== STT3B (Dolichyl-diphosphooligosaccharide--protein glycosyltransferase subunit STT3B), Canis lupus [E2RG47] ==

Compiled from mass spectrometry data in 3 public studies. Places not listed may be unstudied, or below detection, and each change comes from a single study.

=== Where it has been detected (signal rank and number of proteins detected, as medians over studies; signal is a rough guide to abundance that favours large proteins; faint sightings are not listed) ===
mammary tumor; no. 880 of 2000 (1 study)
endothelial colony-forming cells; no. 2200 of 7200 (1 study)

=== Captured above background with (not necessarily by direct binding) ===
anti-GFP pull-downs from MDCK-C7 cells expressing tagged human claudins or GFP; claudin 11 pull-down vs GFP alone: 2.3× (n=4)
anti-GFP pull-downs from MDCK-C7 cells expressing tagged human claudins or GFP; claudin 12 pull-down vs GFP alone: 2.1× (n=4)
anti-GFP pull-downs from MDCK-C7 cells expressing tagged human claudins or GFP; claudin 5 pull-down vs GFP alone: 2.7× (n=4)